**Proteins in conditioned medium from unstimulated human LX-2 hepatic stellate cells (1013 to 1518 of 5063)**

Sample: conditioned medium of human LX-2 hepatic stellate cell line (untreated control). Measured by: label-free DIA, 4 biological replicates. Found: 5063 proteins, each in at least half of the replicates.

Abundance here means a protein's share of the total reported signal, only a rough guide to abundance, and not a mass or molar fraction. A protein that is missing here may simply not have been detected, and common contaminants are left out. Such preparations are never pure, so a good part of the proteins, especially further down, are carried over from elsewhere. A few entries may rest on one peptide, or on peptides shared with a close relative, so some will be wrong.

| gene name | abundance (ppm) | seen in | annotated in |
| --- | --- | --- | --- |
| LIMS1 | 120 | 4/4 | cell junction and focal adhesion |
| NUP50 | 120 | 4/4 | nucleus and nuclear pore complex |
| PSMD12 | 120 | 4/4 |  |
| ARPC5L | 120 | 4/4 | cytoplasm and cytoskeleton |
| SREK1 | 120 | 4/4 | nucleus |
| DNAJC9 | 120 | 4/4 | nucleus and cytoplasm |
| DEK | 120 | 4/4 | nucleus |
| FARSA | 120 | 4/4 | cytoplasm |
| LSM4 | 120 | 4/4 | nucleus |
| GMPR2 | 120 | 4/4 |  |
| PSMC5 | 120 | 4/4 | cytoplasm and nucleus |
| PSMC6 | 120 | 4/4 | cytoplasm and nucleus |
| GNB2 | 120 | 4/4 | cytoplasm and perinuclear region |
| CHD4 | 120 | 4/4 | nucleus and cytoplasm |
| TNPO1 | 120 | 4/4 | cytoplasm and nucleus |
| PGM1 | 120 | 4/4 | cytoplasm |
| GARS1 | 120 | 4/4 | cytoplasm and cell projection |
| XYLT1 | 120 | 4/4 | Golgi and secreted |
| GSR | 120 | 4/4 | mitochondrion and cytoplasm |
| PSMD4 | 120 | 4/4 |  |
| PRRC2C | 120 | 4/4 | cytoplasm and stress granule |
| MCM7 | 120 | 4/4 | nucleus and chromosome |
| ZNF324/ZNF324B | 120 | 2/4 | nucleus |
| POLD1 | 120 | 4/4 | nucleus |
| PSMC1 | 120 | 4/4 | cytoplasm and nucleus |
| SCP2 | 120 | 4/4 | peroxisome and cytoplasm |
| HNRNPUL1 | 120 | 4/4 | nucleus |
| SSBP1 | 120 | 4/4 | mitochondrion |
| NECTIN2 | 120 | 4/4 | cell membrane |
| CAPN13 | 120 | 4/4 |  |
| RPA1 | 120 | 4/4 | nucleus and pml body |
| RNASE4 | 120 | 4/4 | secreted |
| RPL19 | 120 | 4/4 | cytoplasm |
| CD46 | 120 | 4/4 | cytoplasmic vesicle and secretory vesicle |
| DNM2 | 120 | 4/4 | cytoplasm and cytoskeleton |
| MRC2 | 120 | 4/4 | membrane |
| B4GAT1 | 110 | 4/4 | Golgi |
| AP1S1 | 110 | 4/4 | Golgi and cytoplasmic vesicle membrane |
| CCAR2 | 110 | 4/4 | nucleus and cytoplasm |
| PTPN1 | 110 | 4/4 | endoplasmic reticulum |
| SHISA5 | 110 | 4/4 | endoplasmic reticulum and nucleus |
| USO1 | 110 | 4/4 | cytoplasm and cytosol |
| YAP1 | 110 | 4/4 | cytoplasm and nucleus |
| SNX1 | 110 | 4/4 | endosome membrane and Golgi |
| CNPY2 | 110 | 4/4 | endoplasmic reticulum |
| RTN3 | 110 | 4/4 | endoplasmic reticulum and Golgi |
| PAK2 | 110 | 4/4 | cytoplasm and nucleus |
| SRPX | 110 | 4/4 | cell surface |
| PPP1CB | 110 | 4/4 | cytoplasm and nucleus |
| UCHL3 | 110 | 4/4 | cytoplasm |
| PCNP | 110 | 4/4 | nucleus |
| EXT2 | 110 | 4/4 | Golgi and endoplasmic reticulum |
| NUMA1 | 110 | 4/4 | nucleus and nucleoplasm |
| HNRNPH1 | 110 | 4/4 | nucleus and nucleoplasm |
| LAMP2 | 110 | 4/4 | lysosome and endosome membrane |
| ELOC | 110 | 4/4 | nucleus |
| NDRG1 | 110 | 4/4 | cytoplasm and cytosol |
| COL4A1 | 110 | 4/4 | secreted and extracellular space |
| DDAH1 | 110 | 4/4 |  |
| TXLNA | 110 | 4/4 |  |
| SH3PXD2A | 110 | 4/4 | cytoplasm and cell projection |
| OSBP | 110 | 4/4 | cytoplasm and cytosol |
| DPP3 | 110 | 4/4 | cytoplasm and cytosol |
| GSTO1 | 110 | 4/4 | cytoplasm and cytosol |
| CD9 | 110 | 4/4 | cell membrane and membrane |
| PSMD7 | 110 | 4/4 |  |
| DERA | 110 | 4/4 | cytoplasm and cytoplasmic granule |
| PPP3CA | 110 | 4/4 | cytoplasm and cell membrane |
| HMGB3 | 110 | 4/4 | nucleus and chromosome |
| PACSIN2 | 110 | 4/4 | cytoplasm and cytoskeleton |
| SAFB | 110 | 4/4 | nucleus |
| CRTAP | 110 | 4/4 | secreted and extracellular space |
| QDPR | 110 | 4/4 |  |
| TIAL1 | 110 | 4/4 | nucleus and cytoplasm |
| ADD1 | 110 | 4/4 | cytoplasm and cytoskeleton |
| SLIT2 | 110 | 4/4 | secreted |
| RPS15 | 110 | 4/4 | cytoplasm |
| WBP11 | 110 | 4/4 | nucleus and cytoplasm |
| PLPBP | 110 | 4/4 |  |
| TBCB | 110 | 4/4 | cytoplasm and cytoskeleton |
| PLCB3 | 110 | 4/4 | cytoplasm and membrane |
| TWF2 | 110 | 4/4 | cytoplasm and cytoskeleton |
| STRN3 | 110 | 4/4 | cytoplasm and membrane |
| YARS1 | 110 | 4/4 | cytoplasm and nucleus |
| RAB8A | 110 | 4/4 | cell membrane and Golgi |
| MTAP | 110 | 4/4 | cytoplasm and nucleus |
| RALGAPB | 110 | 4/4 |  |
| MKI67 | 110 | 4/4 | chromosome and nucleus |
| PSMD13 | 110 | 4/4 |  |
| SPAG9 | 110 | 4/4 | cytoplasm and perinuclear region |
| GNAS | 110 | 4/4 | cell membrane |
| H2AC4/H2AC25/H2AC6 | 110 | 4/4 | nucleus and chromosome |
| LSM7 | 110 | 4/4 | nucleus |
| HNRNPM | 110 | 4/4 | nucleus and nucleolus |
| MAPK15 | 110 | 2/4 | cytoplasm and cytoskeleton |
| PPA2 | 110 | 4/4 | mitochondrion |
| MCM3 | 110 | 4/4 | nucleus and chromosome |
| RPA3 | 110 | 4/4 | nucleus |
| AP1G1 | 110 | 4/4 | Golgi and cytoplasmic vesicle |
| TPP2 | 110 | 4/4 | cytoplasm and nucleus |
| TSR2 | 110 | 4/4 |  |
| GNAI3 | 110 | 4/4 | cytoplasm and cell membrane |
| EIF3M | 100 | 4/4 | cytoplasm |
| GSPT1 | 100 | 4/4 |  |
| HSPBP1 | 100 | 4/4 |  |
| FHL2 | 100 | 4/4 | cytoplasm and nucleus |
| DNAH11 | 100 | 4/4 | cytoplasm and cytoskeleton |
| ARPC1B | 100 | 4/4 | cytoplasm and cytoskeleton |
| STOM | 100 | 4/4 | cell membrane and cytoplasm |
| HSPA12A | 100 | 4/4 | cytoplasm and nucleus |
| HADHB | 100 | 4/4 | mitochondrion and endoplasmic reticulum |
| MYCBP | 100 | 4/4 | cytoplasm and nucleus |
| HYOU1 | 100 | 4/4 | endoplasmic reticulum |
| ARHGEF1 | 100 | 4/4 | cytoplasm and membrane |
| MAPK14 | 100 | 4/4 | cytoplasm and nucleus |
| SEPTIN10 | 100 | 4/4 | cytoplasm and cytoskeleton |
| HLA-A | 100 | 4/4 | cell membrane and endoplasmic reticulum |
| NANS | 100 | 4/4 |  |
| DCTN1 | 100 | 4/4 | cytoplasm and cytoskeleton |
| PBDC1 | 100 | 4/4 |  |
| GUSB | 100 | 4/4 | lysosome |
| ELAVL1 | 100 | 4/4 | cytoplasm and nucleus |
| KRAS | 100 | 4/4 | cell membrane and endomembrane system |
| FBXW11 | 100 | 4/4 | cytoplasm and nucleus |
| PSMD2 | 100 | 4/4 |  |
| EIF3L | 100 | 4/4 | cytoplasm |
| PRMT5 | 100 | 4/4 | cytoplasm and nucleus |
| VPS36 | 100 | 4/4 | cytoplasm and endosome |
| SLK | 100 | 4/4 | cytoplasm |
| COPS6 | 100 | 4/4 | nucleus and cytoplasm |
| HP1BP3 | 100 | 4/4 | nucleus and chromosome |
| SDHA | 100 | 4/4 | mitochondrion |
| BLVRA | 100 | 4/4 | cytoplasm and cytosol |
| PRPF8 | 100 | 4/4 | nucleus |
| PGP | 100 | 4/4 |  |
| DDX46 | 100 | 4/4 | nucleus and cajal body |
| RDX | 100 | 4/4 | cell membrane and cytoplasm |
| EIF3J | 100 | 4/4 | cytoplasm |
| DCTN3 | 100 | 4/4 | cytoplasm and cytoskeleton |
| UGGT1 | 100 | 4/4 | endoplasmic reticulum |
| CHORDC1 | 100 | 4/4 |  |
| PSMD14 | 100 | 4/4 |  |
| COPZ1 | 99 | 4/4 | cytoplasm and Golgi |
| NOSIP | 99 | 4/4 | cytoplasm and nucleus |
| RTCB | 99 | 4/4 | nucleus and cytoplasm |
| EPB41L2 | 99 | 4/4 | cytoplasm and cytoskeleton |
| LTBP1 | 99 | 4/4 | secreted and extracellular space |
| CXCL1 | 99 | 4/4 | secreted |
| APMAP | 99 | 4/4 | membrane |
| EIF3D | 98 | 4/4 | cytoplasm |
| PITHD1 | 98 | 4/4 | cytoplasm |
| COPS3 | 98 | 4/4 | cytoplasm and nucleus |
| HDAC2 | 98 | 4/4 | nucleus and cytoplasm |
| DDX42 | 98 | 4/4 | cytoplasm and nucleus |
| PSPH | 98 | 4/4 | cytoplasm and cytosol |
| SARS1 | 98 | 4/4 | cytoplasm and nucleus |
| PABPN1/BCL2L2 | 98 | 4/4 | nucleus and cytoplasm |
| UCHL5 | 97 | 4/4 | cytoplasm and nucleus |
| DNAJC7 | 97 | 4/4 | cytoplasm and nucleus |
| CPSF7 | 97 | 4/4 | nucleus and cytoplasm |
| PDXK | 97 | 4/4 | cytoplasm and cytosol |
| FAM50A | 97 | 4/4 | nucleus |
| PLOD2 | 97 | 4/4 | rough endoplasmic reticulum membrane |
| COPG1 | 97 | 4/4 | cytoplasm and Golgi |
| MCM6 | 97 | 4/4 | nucleus and chromosome |
| COPS8 | 97 | 4/4 | cytoplasm and nucleus |
| ABCE1 | 97 | 4/4 | cytoplasm and mitochondrion |
| RARRES2 | 96 | 4/4 | secreted |
| ADPRS | 96 | 4/4 | nucleus and cytoplasm |
| PSMF1 | 96 | 4/4 | cytoplasm and endoplasmic reticulum |
| PRKAR2A | 96 | 4/4 | cytoplasm and cell membrane |
| HYPK | 96 | 4/4 | nucleus and cytoplasm |
| PICALM | 96 | 4/4 | cell membrane and membrane |
| PDCD6 | 96 | 4/4 | endoplasmic reticulum and cytoplasmic vesicle |
| PPT1 | 96 | 4/4 | lysosome and secreted |
| PFDN4 | 96 | 4/4 | nucleus and cytoplasm |
| CGB1/CGB3/CGB7/… | 95 | 4/4 | secreted |
| EIF1 | 95 | 4/4 | cytoplasm |
| RPL10 | 95 | 4/4 | cytoplasm |
| RTN4 | 95 | 4/4 | endoplasmic reticulum and cell membrane |
| LSM6 | 95 | 4/4 | cytoplasm and nucleus |
| PPIH | 95 | 4/4 | nucleus and cytoplasm |
| BMP1 | 95 | 4/4 | Golgi and secreted |
| MCM4 | 95 | 4/4 | nucleus and chromosome |
| USP39 | 95 | 4/4 | nucleus |
| ADK | 95 | 4/4 | nucleus and cytoplasm |
| GALNT16 | 94 | 4/4 | Golgi |
| UBE2A | 94 | 4/4 | late endosome and lysosome |
| THUMPD1 | 94 | 4/4 |  |
| CIRBP | 94 | 4/4 | nucleus and nucleoplasm |
| NIBAN1 | 94 | 4/4 | cytoplasm and membrane |
| DYNC1I2 | 93 | 4/4 | cytoplasm and cytoskeleton |
| PPP6C | 93 | 4/4 | mitochondrion and cytoplasm |
| GALNT10 | 93 | 4/4 | Golgi |
| PPP1CC | 93 | 4/4 | cytoplasm and nucleus |
| RAB10 | 93 | 4/4 | cytoplasmic vesicle membrane and Golgi |
| LARS1 | 93 | 4/4 | cytoplasm |
| CARS1 | 93 | 4/4 | cytoplasm |
| MIEN1 | 92 | 4/4 | cytoplasm and cytosol |
| LRRC47 | 92 | 4/4 |  |
| SEC24C | 92 | 4/4 | cytoplasmic vesicle and copii-coated vesicle membrane |
| PCBD1 | 92 | 4/4 | cytoplasm and nucleus |
| PPP1R2 | 92 | 4/4 |  |
| RPL17 | 92 | 4/4 | cytoplasm |
| PGM3 | 92 | 4/4 |  |
| CDKN2A | 92 | 4/4 | cytoplasm and nucleus |
| EIF4G1 | 92 | 4/4 | cytoplasm and nucleus |
| SRM | 92 | 4/4 |  |
| EPS15 | 91 | 4/4 | cytoplasm and cell membrane |
| TUBA3C/TUBA3D/TUBA3E/… | 91 | 4/4 | cytoplasm and cytoskeleton |
| HINT2 | 91 | 4/4 | mitochondrion |
| ANXA7 | 91 | 4/4 |  |
| ATRN | 91 | 4/4 | cell membrane and secreted |
| RAB14 | 91 | 4/4 | recycling endosome and early endosome membrane |
| HDLBP | 91 | 4/4 | cytoplasm and nucleus |
| SLC1A5 | 91 | 4/4 | cell membrane and melanosome |
| ZNRD2 | 91 | 4/4 | cytoplasm |
| PRPSAP1 | 91 | 4/4 |  |
| CNBP | 90 | 4/4 | nucleus and cytoplasm |
| GSTM2 | 90 | 4/4 | cytoplasm |
| DCTPP1 | 90 | 4/4 | mitochondrion and nucleus |
| AP3D1 | 90 | 4/4 | cytoplasm and Golgi |
| PIN4 | 90 | 4/4 | nucleus and nucleolus |
| FUT8 | 90 | 4/4 | Golgi |
| ENOPH1 | 90 | 4/4 | cytoplasm and nucleus |
| CUL2 | 90 | 4/4 | nucleus |
| CBR3 | 90 | 4/4 | cytoplasm |
| EIF4A2 | 90 | 4/4 |  |
| PRKAA1 | 89 | 4/4 | cytoplasm and nucleus |
| FAM114A1 | 89 | 4/4 | cytoplasm |
| AP1B1 | 89 | 4/4 | Golgi and cytoplasmic vesicle |
| NRP2 | 89 | 4/4 | membrane and secreted |
| IRGQ | 89 | 4/4 | lysosome and cytoplasmic vesicle |
| SDC1 | 89 | 4/4 | membrane and secreted |
| PTPRF | 89 | 4/4 | membrane |
| PFDN6 | 89 | 4/4 |  |
| EMG1 | 89 | 4/4 | nucleus and nucleolus |
| ASL | 89 | 4/4 |  |
| ADAM15 | 89 | 4/4 | endomembrane system and cell junction |
| DCTN4 | 88 | 4/4 | cytoplasm and cytoskeleton |
| ADSS2 | 88 | 4/4 | cytoplasm and mitochondrion |
| RHEB | 88 | 4/4 | endomembrane system and lysosome |
| COL1A2 | 88 | 4/4 | secreted and extracellular space |
| CLTB | 88 | 4/4 | cytoplasmic vesicle membrane and membrane |
| WRAP53 | 88 | 4/4 | nucleus and cajal body |
| VAT1L | 88 | 4/4 |  |
| ITPA | 88 | 4/4 | cytoplasm |
| PLP2 | 88 | 4/4 | membrane |
| ZNF428 | 88 | 4/4 |  |
| PLCG1 | 88 | 4/4 | cell projection and lamellipodium |
| RAD21 | 88 | 4/4 | nucleus and chromosome |
| SNRPA | 87 | 4/4 | nucleus |
| ILKAP | 87 | 4/4 | cytoplasm |
| GAA | 87 | 4/4 | lysosome |
| HADH | 87 | 4/4 | mitochondrion |
| DDX21 | 87 | 4/4 | nucleus and nucleolus |
| RABL6 | 86 | 4/4 | cytoplasm and nucleus |
| CPE | 86 | 4/4 | cytoplasmic vesicle and secretory vesicle |
| SHMT1 | 86 | 4/4 | cytoplasm |
| EEA1 | 86 | 4/4 | cytoplasm and early endosome membrane |
| HMGA1 | 86 | 4/4 | nucleus and chromosome |
| ENAH | 86 | 4/4 | cytoplasm and cytoskeleton |
| BCAM | 85 | 4/4 | cell membrane |
| ACP1 | 85 | 4/4 | cytoplasm |
| ATP5IF1 | 85 | 4/4 | mitochondrion |
| MANBA | 85 | 4/4 | lysosome |
| GLRX | 85 | 4/4 | cytoplasm |
| SGTB | 85 | 4/4 |  |
| PAIP1 | 85 | 4/4 | cytoplasm |
| UGDH | 85 | 4/4 |  |
| ALDH7A1 | 85 | 4/4 | cytoplasm and cytosol |
| EFHD2 | 85 | 4/4 | membrane raft |
| RALY | 85 | 4/4 | nucleus |
| IGF2R | 84 | 4/4 | Golgi and endosome membrane |
| MANF | 84 | 4/4 | secreted and endoplasmic reticulum |
| AKR1E2 | 84 | 4/4 | cytoplasm |
| ARF6 | 84 | 4/4 | cytoplasm and cytosol |
| TCOF1 | 84 | 4/4 | nucleus and nucleolus |
| PPP2R5D | 84 | 4/4 | cytoplasm and nucleus |
| UBA3 | 84 | 4/4 |  |
| UFC1 | 84 | 4/4 |  |
| ECHS1 | 84 | 4/4 | mitochondrion |
| ATXN2L | 84 | 4/4 | membrane and cytoplasm |
| DIAPH1 | 84 | 4/4 | cell membrane and cell projection |
| NEXN | 84 | 4/4 | cytoplasm and cytoskeleton |
| ZNF207 | 83 | 4/4 | nucleus and chromosome |
| FAM53C | 83 | 4/4 |  |
| TCEAL3 | 83 | 4/4 | nucleus |
| F10 | 83 | 4/4 | secreted |
| PWP1 | 83 | 4/4 | nucleus and nucleolus |
| LAMA4 | 83 | 4/4 | secreted and extracellular space |
| PITPNA | 83 | 4/4 | cytoplasm and nucleus |
| NIF3L1 | 83 | 4/4 | cytoplasm and nucleus |
| EIF3G | 82 | 4/4 | cytoplasm and nucleus |
| GLA | 82 | 4/4 | lysosome |
| FARSB | 82 | 4/4 | cytoplasm |
| GREM1 | 82 | 4/4 | secreted |
| ERH | 82 | 4/4 | nucleus |
| INHBA | 82 | 4/4 | secreted |
| METRNL | 81 | 4/4 | secreted |
| TIGAR | 81 | 4/4 | cytoplasm and nucleus |
| TRA2B | 81 | 4/4 | nucleus |
| BCAP31 | 81 | 4/4 | endoplasmic reticulum |
| ACO2 | 81 | 4/4 | mitochondrion |
| RO60 | 81 | 4/4 | cytoplasm |
| DCBLD2 | 81 | 4/4 | membrane |
| CNOT9 | 81 | 4/4 | nucleus and cytoplasm |
| CST1 | 81 | 4/4 | secreted |
| NOP58 | 80 | 4/4 | nucleus and nucleolus |
| HDGFL2 | 80 | 4/4 | nucleus and cytoplasm |
| RRM1 | 80 | 4/4 | cytoplasm |
| NCKAP1 | 80 | 4/4 | cell membrane and cell projection |
| GMPPB | 80 | 4/4 | cytoplasm |
| GNPNAT1 | 80 | 4/4 | Golgi and endosome membrane |
| TPM2 | 79 | 4/4 | cytoplasm and cytoskeleton |
| NAPG | 79 | 4/4 | membrane and Golgi |
| SMARCC2 | 79 | 4/4 | nucleus |
| ME3 | 79 | 4/4 | mitochondrion |
| CTBP1 | 79 | 4/4 | cytoplasm and nucleus |
| MYO1C | 79 | 4/4 | cytoplasm and nucleus |
| ESD | 79 | 4/4 | cytoplasm and cytoplasmic vesicle |
| SERPINB8 | 79 | 4/4 | cytoplasm |
| CLNS1A | 79 | 4/4 | cytoplasm and cytosol |
| MTA2 | 79 | 4/4 | nucleus |
| FUCA2 | 79 | 4/4 | secreted |
| PDAP1 | 79 | 4/4 |  |
| TUBG1 | 78 | 4/4 | cytoplasm and cytoskeleton |
| CBX3 | 78 | 4/4 | nucleus |
| LMAN1 | 78 | 4/4 | endoplasmic reticulum and Golgi |
| SF3B4 | 78 | 4/4 | nucleus |
| ISYNA1 | 78 | 4/4 | cytoplasm |
| CTSF | 78 | 4/4 | lysosome |
| NPLOC4 | 78 | 4/4 | cytoplasm and cytosol |
| PGRMC1 | 78 | 4/4 | microsome membrane and smooth endoplasmic reticulum membrane |
| GCLM | 78 | 4/4 |  |
| EIF4EBP1 | 78 | 4/4 | cytoplasm and nucleus |
| SRP68 | 78 | 4/4 | cytoplasm and nucleus |
| PYGL | 78 | 4/4 | cytoplasm and cytosol |
| GTF2F2 | 78 | 4/4 | nucleus |
| GMPS | 78 | 4/4 | cytoplasm and cytosol |
| MGAT1 | 77 | 4/4 | Golgi and cytoplasm |
| CD151 | 77 | 4/4 | cell membrane |
| PYCR1 | 77 | 4/4 | mitochondrion |
| NUCB2 | 77 | 4/4 | Golgi and membrane |
| PSPC1 | 77 | 4/4 | nucleus and nucleolus |
| ETHE1 | 77 | 4/4 | cytoplasm and nucleus |
| CAP2 | 77 | 4/4 | cell membrane |
| CHMP4B | 77 | 4/4 | cytoplasm and cytosol |
| CASK | 77 | 4/4 | nucleus and cytoplasm |
| MTREX | 77 | 4/4 | nucleus and nucleoplasm |
| CREG1 | 77 | 4/4 | secreted |
| GRPEL1 | 77 | 4/4 | mitochondrion |
| NRDC | 77 | 4/4 | mitochondrion and cell projection |
| SEMA5A | 77 | 4/4 | membrane |
| GFRA1 | 77 | 4/4 | cell membrane and Golgi |
| RSL1D1 | 77 | 4/4 | nucleus and nucleolus |
| PTMA | 77 | 4/4 | nucleus |
| STAU1 | 76 | 4/4 | cytoplasm and rough endoplasmic reticulum |
| RCN3 | 76 | 4/4 | endoplasmic reticulum |
| CLINT1 | 76 | 4/4 | cytoplasm and perinuclear region |
| SF3A2 | 76 | 4/4 | nucleus |
| GNA11 | 76 | 4/4 | cell membrane and cytoplasm |
| PQBP1 | 76 | 4/4 | nucleus and cytoplasmic granule |
| EIF3H | 76 | 4/4 | cytoplasm |
| SART1 | 76 | 4/4 | nucleus |
| L3HYPDH | 76 | 4/4 |  |
| ANP32E | 76 | 4/4 | cytoplasm and nucleus |
| CTPS1 | 76 | 4/4 | cytoplasm and cytosol |
| L1CAM | 75 | 4/4 | cell membrane and cell projection |
| PPIC | 75 | 4/4 | cytoplasm |
| VASP | 75 | 4/4 | cytoplasm and cytoskeleton |
| RPS27 | 75 | 4/4 | cytoplasm and nucleus |
| TRIP10 | 75 | 4/4 | cytoplasm and cytoskeleton |
| NEU1 | 75 | 4/4 | lysosome and cell membrane |
| CTBS | 75 | 4/4 | lysosome |
| EIF1AD | 74 | 4/4 | nucleus |
| PPM1A | 74 | 4/4 | nucleus and cytoplasm |
| PAMR1 | 74 | 4/4 | secreted |
| UBE2S | 74 | 4/4 |  |
| RPL36 | 74 | 4/4 | cytoplasm and cytosol |
| ARF5 | 74 | 4/4 | Golgi and cytoplasm |
| COLGALT1 | 74 | 4/4 | endoplasmic reticulum |
| PSMC4 | 74 | 4/4 | cytoplasm and nucleus |
| CCS | 73 | 4/4 | cytoplasm |
| ECHDC1 | 73 | 4/4 | cytoplasm and cytosol |
| NOLC1 | 73 | 4/4 | nucleus and nucleolus |
| NAA10 | 73 | 4/4 | cytoplasm and nucleus |
| THOP1 | 73 | 4/4 | cytoplasm |
| IDI1 | 73 | 4/4 | peroxisome |
| LARP1 | 73 | 4/4 | cytoplasm and cytoplasmic granule |
| RALB | 73 | 4/4 | cell membrane and midbody |
| WDR77 | 73 | 4/4 | nucleus and cytoplasm |
| TNFAIP2 | 73 | 4/4 |  |
| DDX5 | 73 | 4/4 | nucleus and nucleolus |
| PALM2AKAP2 | 73 | 4/4 | apical cell membrane |
| HCFC1 | 73 | 4/4 | cytoplasm and nucleus |
| TOR1B | 73 | 4/4 | endoplasmic reticulum and nucleus |
| FBLIM1 | 73 | 4/4 | cell junction and focal adhesion |
| P3H1 | 72 | 4/4 | endoplasmic reticulum and secreted |
| AAMDC | 72 | 4/4 | cytoplasm |
| RBX1 | 72 | 4/4 | cytoplasm and nucleus |
| MRTO4 | 72 | 4/4 | nucleus and nucleolus |
| OTUD4 | 72 | 4/4 | cytoplasm and nucleus |
| MYO1B | 72 | 4/4 |  |
| ARF4 | 72 | 4/4 | Golgi and membrane |
| HTT | 72 | 4/4 | cytoplasm and nucleus |
| RAC2 | 71 | 4/4 | cytoplasm |
| CETN2 | 71 | 4/4 | cytoplasm and cytoskeleton |
| COPS7B | 71 | 4/4 | cytoplasm and nucleus |
| NECAP2 | 71 | 4/4 | cytoplasmic vesicle and clathrin-coated vesicle membrane |
| BPNT1 | 71 | 4/4 |  |
| WBP2 | 71 | 4/4 | cytoplasm and nucleus |
| KLKB1 | 71 | 4/4 | secreted |
| NOP56 | 71 | 4/4 | nucleus and nucleolus |
| SDC4 | 71 | 4/4 | membrane and secreted |
| LSM8 | 71 | 4/4 | nucleus |
| CPZ | 71 | 4/4 | secreted and extracellular space |
| XPOT | 71 | 4/4 | nucleus and cytoplasm |
| ARMT1 | 71 | 4/4 |  |
| PRRC1 | 71 | 4/4 | Golgi and cytoplasm |
| EEF1E1 | 71 | 4/4 | cytoplasm and cytosol |
| SNX5 | 70 | 4/4 | endosome and early endosome |
| SQSTM1 | 70 | 4/4 | cytoplasmic vesicle and autophagosome |
| SERPINB2 | 70 | 4/4 | cytoplasm and secreted |
| RANBP2 | 70 | 4/4 | nucleus and nuclear pore complex |
| ALAD | 70 | 4/4 | cytoplasm and cytosol |
| STXBP1 | 70 | 4/4 | cytoplasm and cytosol |
| ADSL | 70 | 4/4 |  |
| XRN2 | 70 | 4/4 | nucleus and nucleolus |
| TUBB2A | 70 | 4/4 | cytoplasm and cytoskeleton |
| PAPSS1 | 70 | 4/4 |  |
| RPL39/RPL39P5 | 70 | 4/4 | cytoplasm |
| RBM39 | 70 | 4/4 | nucleus |
| DCPS | 70 | 4/4 | cytoplasm and nucleus |
| YKT6 | 69 | 4/4 | cytoplasm and cytosol |
| PRPS2 | 69 | 4/4 |  |
| HOOK3 | 69 | 4/4 | cytoplasm and cytoskeleton |
| STX12 | 69 | 4/4 | endosome membrane and Golgi |
| OTULIN | 69 | 4/4 | cytoplasm |
| SNRNP40 | 69 | 4/4 | nucleus |
| MRM3 | 69 | 4/4 | mitochondrion |
| DDX18 | 69 | 4/4 | nucleus and nucleolus |
| MAMDC2 | 69 | 4/4 | secreted and extracellular space |
| LYPLA2 | 69 | 4/4 | cytoplasm |
| PLRG1 | 69 | 4/4 | nucleus |
| DRAP1 | 69 | 4/4 | nucleus |
| GLUD1 | 69 | 4/4 | mitochondrion and endoplasmic reticulum |
| SRSF11 | 69 | 4/4 | nucleus |
| CSTF2 | 68 | 4/4 | nucleus |
| PEF1 | 68 | 4/4 | cytoplasm and endoplasmic reticulum |
| ASAH1 | 68 | 4/4 | lysosome and secreted |
| P4HA2 | 68 | 4/4 | endoplasmic reticulum |
| ECPAS | 68 | 4/4 | endoplasmic reticulum and endosome |
| EXTL2 | 68 | 4/4 | endoplasmic reticulum and secreted |
| CDC23 | 68 | 4/4 |  |
| ECI1 | 68 | 4/4 | mitochondrion |
| XPNPEP1 | 68 | 4/4 | cytoplasm and cytosol |
| ACTR1B | 68 | 4/4 | cytoplasm and cytoskeleton |
| VARS1 | 68 | 4/4 |  |
| NLN | 68 | 4/4 | mitochondrion and cytoplasm |
| PSMB8 | 68 | 4/4 | cytoplasm and nucleus |
| PDCD10 | 68 | 4/4 | cytoplasm and Golgi |
| CDC5L | 68 | 4/4 | nucleus and cytoplasm |
| GTF2F1 | 68 | 4/4 | nucleus |
| MCM5 | 68 | 4/4 | nucleus and chromosome |
| RPUSD2 | 68 | 4/4 |  |
| DTD1 | 67 | 4/4 | nucleus and cytoplasm |
| CAVIN3 | 67 | 4/4 | cytoplasm and membrane |
| IMPA1 | 67 | 4/4 | cytoplasm |
| GART | 67 | 4/4 |  |
| ROCK2 | 67 | 4/4 | cytoplasm and cell membrane |
| QPCT | 67 | 4/4 | secreted |
| SF3B6 | 67 | 4/4 | nucleus |
| LUC7L2 | 67 | 4/4 | nucleus and nucleoplasm |
| ACTL6A | 67 | 4/4 | nucleus |
| APLP2 | 67 | 4/4 | cell membrane and nucleus |
| NAA25 | 67 | 4/4 | cytoplasm |
| PMM2 | 66 | 4/4 | cytoplasm |
| PPIE | 66 | 4/4 | nucleus |
| CHMP3 | 66 | 4/4 | cytoplasm and cytosol |
| PDCL3 | 66 | 4/4 | cytoplasm and perinuclear region |
| CHRAC1 | 66 | 4/4 | nucleus |
| ARRB1 | 66 | 4/4 | cytoplasm and nucleus |
| BACC1 | 66 | 4/4 | nucleus |
| CAV1 | 66 | 4/4 | Golgi and cell membrane |
| NSF | 66 | 4/4 | cytoplasm |
| ZFPL1 | 66 | 4/4 | Golgi |
| ITGA2 | 66 | 4/4 | membrane |
| PCYT2 | 66 | 4/4 |  |
| TCERG1 | 66 | 4/4 | nucleus |
| MPRIP | 66 | 4/4 | cytoplasm and cytoskeleton |
| SRA1 | 66 | 4/4 | nucleus and cytoplasm |
| ATP5F1C | 66 | 4/4 | mitochondrion |
| POLE3 | 66 | 4/4 | nucleus |
| KLC1 | 66 | 4/4 | cell projection and growth cone |
| NIT1 | 66 | 4/4 | mitochondrion and cytoplasm |
| CTNND1 | 66 | 4/4 | cell junction and adherens junction |
| KPNA4 | 66 | 4/4 | cytoplasm and nucleus |
| SEPHS1 | 65 | 4/4 | cell membrane and nucleus |
| MAVS | 65 | 4/4 | mitochondrion and peroxisome |
| TBL1XR1 | 65 | 4/4 | nucleus |
| NRBP1 | 65 | 4/4 | cytoplasm and cell cortex |
| CHST3 | 65 | 4/4 | Golgi |
| CARM1 | 65 | 4/4 | nucleus and cytoplasm |
| RBBP5 | 65 | 4/4 | nucleus |
| C1RL | 65 | 4/4 | secreted |